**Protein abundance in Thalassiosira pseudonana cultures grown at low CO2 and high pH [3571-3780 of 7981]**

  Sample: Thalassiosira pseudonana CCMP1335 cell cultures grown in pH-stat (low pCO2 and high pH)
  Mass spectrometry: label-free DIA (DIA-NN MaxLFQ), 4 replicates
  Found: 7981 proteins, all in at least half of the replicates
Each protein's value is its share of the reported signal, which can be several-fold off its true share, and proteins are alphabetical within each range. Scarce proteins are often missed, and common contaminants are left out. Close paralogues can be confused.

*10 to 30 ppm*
{"gene": "Lhcf4", "protein_name": "Fucoxanthin chlorophyll a/c protein 4"}
{"gene": "LSM5", "protein_name": "U6 snRNA-associated Sm-like protein LSm5"}
{"gene": "MYB7", "protein_name": "MYB DNA binding protein/ transcription factor-like protein"}
{"gene": "NIFU_2", "protein_name": "Nifu-like protein"}
{"gene": "PDK1_1", "protein_name": "Protein-serine/threonine kinase"}
{"gene": "PGK4", "protein_name": "Phosphoglycerate kinase"}
{"gene": "RPC2", "protein_name": "DNA-directed RNA polymerase subunit beta"}
{"gene": "THAPSDRAFT_10096", "protein_name": "Uncharacterized protein"}
{"gene": "THAPSDRAFT_10499", "protein_name": "Uncharacterized protein"}
{"gene": "THAPSDRAFT_10527", "protein_name": "Clathrin light chain"}
{"gene": "THAPSDRAFT_11224", "protein_name": "F-box domain-containing protein"}
{"gene": "THAPSDRAFT_11229", "protein_name": "Uncharacterized protein"}
{"gene": "THAPSDRAFT_11441", "protein_name": "SET domain-containing protein"}
{"gene": "THAPSDRAFT_11454", "protein_name": "C2 domain-containing protein"}
{"gene": "THAPSDRAFT_11996", "protein_name": "Uncharacterized protein"}
{"gene": "THAPSDRAFT_13117", "protein_name": "Elongation factor Tu, chloroplastic"}
{"gene": "THAPSDRAFT_15992", "protein_name": "Radical SAM core domain-containing protein"}
{"gene": "THAPSDRAFT_1738", "protein_name": "ATP-dependent Clp protease proteolytic subunit"}
{"gene": "THAPSDRAFT_17880", "protein_name": "5'-deoxynucleotidase"}
{"gene": "THAPSDRAFT_1936", "protein_name": "thioredoxin-dependent peroxiredoxin"}
{"gene": "THAPSDRAFT_19639", "protein_name": "Vesicle transport protein"}
{"gene": "THAPSDRAFT_20194", "protein_name": "Iron-binding zinc finger CDGSH type domain-containing protein"}
{"gene": "THAPSDRAFT_20567", "protein_name": "Mechanosensitive ion channel MscS domain-containing protein"}
{"gene": "THAPSDRAFT_20639", "protein_name": "Uncharacterized protein"}
{"gene": "THAPSDRAFT_20651", "protein_name": "Multidrug and toxic compound extrusion protein"}
{"gene": "THAPSDRAFT_20659", "protein_name": "CID domain-containing protein"}
{"gene": "THAPSDRAFT_20662", "protein_name": "Splicing factor Cactin"}
{"gene": "THAPSDRAFT_20782", "protein_name": "Uncharacterized protein"}
{"gene": "THAPSDRAFT_2087", "protein_name": "L-lactate permease"}
{"gene": "THAPSDRAFT_20955", "protein_name": "WW domain-containing protein"}
{"gene": "THAPSDRAFT_21002", "protein_name": "PH domain-containing protein"}
{"gene": "THAPSDRAFT_21070", "protein_name": "PPIase cyclophilin-type domain-containing protein"}
{"gene": "THAPSDRAFT_21083", "protein_name": "Uncharacterized protein"}
{"gene": "THAPSDRAFT_21108", "protein_name": "cGMP-dependent protein kinase"}
{"gene": "THAPSDRAFT_21124", "protein_name": "Uncharacterized protein"}
{"gene": "THAPSDRAFT_2116", "protein_name": "Protein ENHANCED DISEASE RESISTANCE 2 C-terminal domain-containing protein"}
{"gene": "THAPSDRAFT_21184", "protein_name": "J domain-containing protein"}
{"gene": "THAPSDRAFT_21195", "protein_name": "Dynactin subunit 4"}
{"gene": "THAPSDRAFT_21381", "protein_name": "Pentacotripeptide-repeat region of PRORP domain-containing protein"}
{"gene": "THAPSDRAFT_21409", "protein_name": "B30.2/SPRY domain-containing protein"}
{"gene": "THAPSDRAFT_21622", "protein_name": "Uncharacterized protein"}
{"gene": "THAPSDRAFT_21636", "protein_name": "Uncharacterized protein"}
{"gene": "THAPSDRAFT_21756", "protein_name": "Ubiquilin"}
{"gene": "THAPSDRAFT_21788", "protein_name": "Uncharacterized protein"}
{"gene": "THAPSDRAFT_21801", "protein_name": "Uncharacterized protein"}
{"gene": "THAPSDRAFT_21830", "protein_name": "WLM domain-containing protein"}
{"gene": "THAPSDRAFT_21877", "protein_name": "Uncharacterized protein"}
{"gene": "THAPSDRAFT_21943", "protein_name": "Uncharacterized protein"}
{"gene": "THAPSDRAFT_22003", "protein_name": "LNR domain-containing protein"}
{"gene": "THAPSDRAFT_2215", "protein_name": "SOUL heme-binding protein"}
{"gene": "THAPSDRAFT_22324", "protein_name": "SUZ domain-containing protein"}
{"gene": "THAPSDRAFT_22401", "protein_name": "Metallo-beta-lactamase domain-containing protein"}
{"gene": "THAPSDRAFT_22417", "protein_name": "SAM-dependent MTase RsmB/NOP-type domain-containing protein"}
{"gene": "THAPSDRAFT_22425", "protein_name": "Fe2OG dioxygenase domain-containing protein"}
{"gene": "THAPSDRAFT_22441", "protein_name": "Uncharacterized protein"}
{"gene": "THAPSDRAFT_22449", "protein_name": "SnoaL-like domain-containing protein"}
{"gene": "THAPSDRAFT_22897", "protein_name": "Uncharacterized protein"}
{"gene": "THAPSDRAFT_22898", "protein_name": "Uncharacterized protein"}
{"gene": "THAPSDRAFT_2292", "protein_name": "Phytanoyl-CoA dioxygenase"}
{"gene": "THAPSDRAFT_22957", "protein_name": "Uncharacterized protein"}
{"gene": "THAPSDRAFT_23024", "protein_name": "Uncharacterized protein"}
{"gene": "THAPSDRAFT_23066", "protein_name": "Uncharacterized protein"}
{"gene": "THAPSDRAFT_23310", "protein_name": "Uncharacterized protein"}
{"gene": "THAPSDRAFT_23651", "protein_name": "SET domain-containing protein"}
{"gene": "THAPSDRAFT_23666", "protein_name": "Mitochondrial import inner membrane translocase subunit TIM22"}
{"gene": "THAPSDRAFT_23716", "protein_name": "Uncharacterized protein"}
{"gene": "THAPSDRAFT_2375", "protein_name": "START domain-containing protein"}
{"gene": "THAPSDRAFT_23784", "protein_name": "Nucleotide-diphospho-sugar transferase domain-containing protein"}
{"gene": "THAPSDRAFT_23950", "protein_name": "Uncharacterized protein"}
{"gene": "THAPSDRAFT_24004", "protein_name": "General transcription and DNA repair factor IIH subunit TFB4"}
{"gene": "THAPSDRAFT_24068", "protein_name": "SNARE component"}
{"gene": "THAPSDRAFT_24439", "protein_name": "Cyclin-D1-binding protein 1-like N-terminal domain-containing protein"}
{"gene": "THAPSDRAFT_24491", "protein_name": "Uncharacterized protein"}
{"gene": "THAPSDRAFT_24585", "protein_name": "Syntaxin, t-snare coiled-coil domain family"}
{"gene": "THAPSDRAFT_24596", "protein_name": "Protein kinase domain-containing protein"}
{"gene": "THAPSDRAFT_24689", "protein_name": "Sulfotransferase domain-containing protein"}
{"gene": "THAPSDRAFT_24705", "protein_name": "Uncharacterized protein"}
{"gene": "THAPSDRAFT_25080", "protein_name": "Uncharacterized protein"}
{"gene": "THAPSDRAFT_25166", "protein_name": "Glycosyl transferase family 1 domain-containing protein"}
{"gene": "THAPSDRAFT_25168", "protein_name": "Uncharacterized protein"}
{"gene": "THAPSDRAFT_25212", "protein_name": "Uncharacterized protein"}
{"gene": "THAPSDRAFT_25450", "protein_name": "Uncharacterized protein"}
{"gene": "THAPSDRAFT_25488", "protein_name": "UTP--glucose-1-phosphate uridylyltransferase"}
{"gene": "THAPSDRAFT_25557", "protein_name": "Uncharacterized protein"}
{"gene": "THAPSDRAFT_25693", "protein_name": "sn-1-specific diacylglycerol lipase"}
{"gene": "THAPSDRAFT_25736", "protein_name": "Uncharacterized protein"}
{"gene": "THAPSDRAFT_25777", "protein_name": "DUF7495 domain-containing protein"}
{"gene": "THAPSDRAFT_25799", "protein_name": "SAM-dependent methyltransferase TRM5/TYW2-type domain-containing protein"}
{"gene": "THAPSDRAFT_25807", "protein_name": "Uncharacterized protein"}
{"gene": "THAPSDRAFT_2597", "protein_name": "PsbP C-terminal domain-containing protein"}
{"gene": "THAPSDRAFT_260846", "protein_name": "Steroid binding protein 1"}
{"gene": "THAPSDRAFT_261063", "protein_name": "Metallo-beta-lactamase domain-containing protein"}
{"gene": "THAPSDRAFT_261184", "protein_name": "Low molecular weight heat shock protein"}
{"gene": "THAPSDRAFT_261539", "protein_name": "PSP1 C-terminal domain-containing protein"}
{"gene": "THAPSDRAFT_261550", "protein_name": "Glycotransferase"}
{"gene": "THAPSDRAFT_261589", "protein_name": "Peptidase S49 domain-containing protein"}
{"gene": "THAPSDRAFT_262215", "protein_name": "YEATS domain-containing protein"}
{"gene": "THAPSDRAFT_262637", "protein_name": "Prolyl 4-hydroxylase alpha subunit-like protein"}
{"gene": "THAPSDRAFT_262659", "protein_name": "Peptidase S1 domain-containing protein"}
{"gene": "THAPSDRAFT_262762", "protein_name": "Geranylgeranyl transferase type-2 subunit alpha"}
{"gene": "THAPSDRAFT_262956", "protein_name": "Uncharacterized protein"}
{"gene": "THAPSDRAFT_263354", "protein_name": "Urease accessory protein"}
{"gene": "THAPSDRAFT_263371", "protein_name": "Histidine triad-like protein"}
{"gene": "THAPSDRAFT_263431", "protein_name": "Probable metalloprotease"}
{"gene": "THAPSDRAFT_263536", "protein_name": "Fe2OG dioxygenase domain-containing protein"}
{"gene": "THAPSDRAFT_264121", "protein_name": "Glutathione s-transferase"}
{"gene": "THAPSDRAFT_264326", "protein_name": "Probable cytochrome P450"}
{"gene": "THAPSDRAFT_264364", "protein_name": "Probable atp-nad kinase"}
{"gene": "THAPSDRAFT_2648", "protein_name": "GOLD domain-containing protein"}
{"gene": "THAPSDRAFT_264925", "protein_name": "Flavodoxin-like domain-containing protein"}
{"gene": "THAPSDRAFT_26530", "protein_name": "Cation efflux protein"}
{"gene": "THAPSDRAFT_269049", "protein_name": "S1-like domain-containing protein"}
{"gene": "THAPSDRAFT_269091", "protein_name": "Gtp-binding protein"}
{"gene": "THAPSDRAFT_269114", "protein_name": "Alcohol dehydrogenase"}
{"gene": "THAPSDRAFT_269490", "protein_name": "riboflavin kinase"}
{"gene": "THAPSDRAFT_269690", "protein_name": "Homeobox domain-containing protein"}
{"gene": "THAPSDRAFT_270038", "protein_name": "Peptidase C14 caspase domain-containing protein"}
{"gene": "THAPSDRAFT_270221", "protein_name": "Uncharacterized protein"}
{"gene": "THAPSDRAFT_270240", "protein_name": "Bicarbonate transporter-like transmembrane domain-containing protein"}
{"gene": "THAPSDRAFT_28199", "protein_name": "Peptidyl-prolyl cis-trans isomerase"}
{"gene": "THAPSDRAFT_2880", "protein_name": "Uncharacterized protein"}
{"gene": "THAPSDRAFT_2909", "protein_name": "Exonuclease domain-containing protein"}
{"gene": "THAPSDRAFT_3021", "protein_name": "TAF6 C-terminal HEAT repeat domain-containing protein"}
{"gene": "THAPSDRAFT_31021", "protein_name": "FAD/NAD(P)-binding domain-containing protein"}
{"gene": "THAPSDRAFT_3126", "protein_name": "Plant heme peroxidase family profile domain-containing protein"}
{"gene": "THAPSDRAFT_31266", "protein_name": "isopentenyl-diphosphate Delta-isomerase"}
{"gene": "THAPSDRAFT_31778", "protein_name": "Trafficking protein particle complex subunit"}
{"gene": "THAPSDRAFT_31819", "protein_name": "Queuosine 5'-phosphate N-glycosylase/hydrolase"}
{"gene": "THAPSDRAFT_31881", "protein_name": "MYB DNA binding protein/ transcription factor-like protein"}
{"gene": "THAPSDRAFT_31993", "protein_name": "Splicing factor SF3a60 /Prp9 subunit C-terminal domain-containing protein"}
{"gene": "THAPSDRAFT_32561", "protein_name": "J domain-containing protein"}
{"gene": "THAPSDRAFT_32610", "protein_name": "Sugar phosphate transporter domain-containing protein"}
{"gene": "THAPSDRAFT_33726", "protein_name": "Cyclin-dependent kinase 2 homolog"}
{"gene": "THAPSDRAFT_33970", "protein_name": "DNA 3'-5' helicase"}
{"gene": "THAPSDRAFT_34218", "protein_name": "ER lumen protein-retaining receptor"}
{"gene": "THAPSDRAFT_34510", "protein_name": "Uncharacterized protein"}
{"gene": "THAPSDRAFT_35916", "protein_name": "Nucleoside diphosphate-linked moiety X motif 6"}
{"gene": "THAPSDRAFT_36297", "protein_name": "Peptidase A1 domain-containing protein"}
{"gene": "THAPSDRAFT_37327", "protein_name": "tRNA-5-taurinomethyluridine 2-sulfurtransferase"}
{"gene": "THAPSDRAFT_37739", "protein_name": "NADP-dependent 3-hydroxy acid dehydrogenase YdfG"}
{"gene": "THAPSDRAFT_38022", "protein_name": "Uncharacterized protein"}
{"gene": "THAPSDRAFT_38258", "protein_name": "ABC transporter"}
{"gene": "THAPSDRAFT_38312", "protein_name": "Uncharacterized protein"}
{"gene": "THAPSDRAFT_385", "protein_name": "N-acetyltransferase domain-containing protein"}
{"gene": "THAPSDRAFT_38732", "protein_name": "GAF domain-containing protein"}
{"gene": "THAPSDRAFT_3926", "protein_name": "Conserved Oligomeric Golgi complex subunit 6 C-terminal domain-containing protein"}
{"gene": "THAPSDRAFT_41547", "protein_name": "Mitochondrial carrier protein"}
{"gene": "THAPSDRAFT_4159", "protein_name": "Uncharacterized protein"}
{"gene": "THAPSDRAFT_4270", "protein_name": "Phospholipid scramblase"}
{"gene": "THAPSDRAFT_4363", "protein_name": "Uncharacterized protein"}
{"gene": "THAPSDRAFT_4372", "protein_name": "C2H2-type domain-containing protein"}
{"gene": "THAPSDRAFT_4465", "protein_name": "DUF445 domain-containing protein"}
{"gene": "THAPSDRAFT_4517", "protein_name": "Uncharacterized protein"}
{"gene": "THAPSDRAFT_4603", "protein_name": "Endoplasmic reticulum vesicle transporter C-terminal domain-containing protein"}
{"gene": "THAPSDRAFT_4654", "protein_name": "Uncharacterized protein"}
{"gene": "THAPSDRAFT_4758", "protein_name": "HSF-type DNA-binding domain-containing protein"}
{"gene": "THAPSDRAFT_4991", "protein_name": "Formiminotransferase N-terminal subdomain domain-containing protein"}
{"gene": "THAPSDRAFT_5083", "protein_name": "D-glutamate cyclase-like C-terminal domain-containing protein"}
{"gene": "THAPSDRAFT_5101", "protein_name": "2-methoxy-6-polyprenyl-1,4-benzoquinol methylase, mitochondrial"}
{"gene": "THAPSDRAFT_5223", "protein_name": "Nudix hydrolase domain-containing protein"}
{"gene": "THAPSDRAFT_5419", "protein_name": "Uncharacterized protein"}
{"gene": "THAPSDRAFT_5747", "protein_name": "DUF1754-domain-containing protein"}
{"gene": "THAPSDRAFT_5840", "protein_name": "ABM domain-containing protein"}
{"gene": "THAPSDRAFT_5958", "protein_name": "Uncharacterized protein"}
{"gene": "THAPSDRAFT_6505", "protein_name": "AB hydrolase-1 domain-containing protein"}
{"gene": "THAPSDRAFT_6612", "protein_name": "Pyridoxamine 5'-phosphate oxidase Alr4036 family FMN-binding domain-containing protein"}
{"gene": "THAPSDRAFT_7450", "protein_name": "Uncharacterized protein"}
{"gene": "THAPSDRAFT_7696", "protein_name": "Uncharacterized protein"}
{"gene": "THAPSDRAFT_7704", "protein_name": "Rhodanese domain-containing protein"}
{"gene": "THAPSDRAFT_7996", "protein_name": "F-box domain-containing protein"}
{"gene": "THAPSDRAFT_8051", "protein_name": "Phospholipid:diacylglycerol acyltransferase"}
{"gene": "THAPSDRAFT_8270", "protein_name": "Methyltransferase domain-containing protein"}
{"gene": "THAPSDRAFT_8302", "protein_name": "Uncharacterized protein"}
{"gene": "THAPSDRAFT_8349", "protein_name": "NAD-dependent epimerase/dehydratase domain-containing protein"}
{"gene": "THAPSDRAFT_8509", "protein_name": "Uncharacterized protein"}
{"gene": "THAPSDRAFT_8571", "protein_name": "Uncharacterized protein"}
{"gene": "THAPSDRAFT_8740", "protein_name": "Uncharacterized protein"}
{"gene": "THAPSDRAFT_8799", "protein_name": "Uncharacterized protein"}
{"gene": "THAPSDRAFT_9036", "protein_name": "Uncharacterized protein"}
{"gene": "THAPSDRAFT_9352", "protein_name": "Plastidal glycolate/glycerate translocator 1, chloroplastic"}
{"gene": "THAPSDRAFT_9420", "protein_name": "NAD(P)-binding domain-containing protein"}
{"gene": "THAPSDRAFT_968", "protein_name": "N-acetyltransferase domain-containing protein"}
{"gene": "THAPSDRAFT_bd1771", "protein_name": "Chitin-binding type-3 domain-containing protein"}
{"gene": "THAPSDRAFT_bd1799", "protein_name": "Uncharacterized protein"}
{"gene": "THAPSDRAFT_bd1811", "protein_name": "Pentacotripeptide-repeat region of PRORP domain-containing protein"}
{"gene": "THAPSDRAFT_bd1837", "protein_name": "GST N-terminal domain-containing protein"}
{"gene": "THAPSDRAFT_bd196", "protein_name": "Uncharacterized protein"}
{"gene": "THAPSDRAFT_bd439", "protein_name": "DNA polymerase"}
{"gene": "THAPSDRAFT_bd621", "protein_name": "Uncharacterized protein"}
{"gene": "THAPSDRAFT_bd683", "protein_name": "Peptidase M14 domain-containing protein"}
{"gene": "THAPSDRAFT_bd808", "protein_name": "Helicase-associated domain-containing protein"}
{"gene": "THAPS_10795", "protein_name": "Uncharacterized protein"}
{"gene": "THAPS_10815", "protein_name": "Tail specific protease domain-containing protein"}
{"gene": "THAPS_10895", "protein_name": "NADP-dependent ferredoxin reductase and adrenodoxin reductase, fprA-like protein"}
{"gene": "THAPS_10905", "protein_name": "Exosome complex component N-terminal domain-containing protein"}
{"gene": "THAPS_11019", "protein_name": "EGF-like domain-containing protein"}
{"gene": "THAPS_15961", "protein_name": "5-formyltetrahydrofolate cyclo-ligase"}
{"gene": "THAPS_18148", "protein_name": "Uncharacterized protein"}
{"gene": "THAPS_25349", "protein_name": "Polysaccharide pyruvyl transferase domain-containing protein"}
{"gene": "THAPS_263067", "protein_name": "Protein kinase MAPKKKK, MAP4K-like protein"}
{"gene": "THAPS_263228", "protein_name": "NadR/Ttd14 AAA domain-containing protein"}
{"gene": "THAPS_35373", "protein_name": "Protein kinase domain-containing protein"}
{"gene": "THAPS_6668", "protein_name": "Uncharacterized protein"}
{"gene": "THAPS_6789", "protein_name": "Uncharacterized protein"}
{"gene": "THAPS_6805", "protein_name": "ATP-grasp domain-containing protein"}
{"gene": "THAPS_6823", "protein_name": "Conserved oligomeric Golgi complex subunit 8"}
{"gene": "THAPS_6825", "protein_name": "Uncharacterized protein"}
{"gene": "THAPS_7036", "protein_name": "WD40 repeat-like protein"}
{"gene": "THAPS_7084", "protein_name": "JmjC domain-containing protein"}
{"gene": "ZFP20", "protein_name": "histone acetyltransferase"}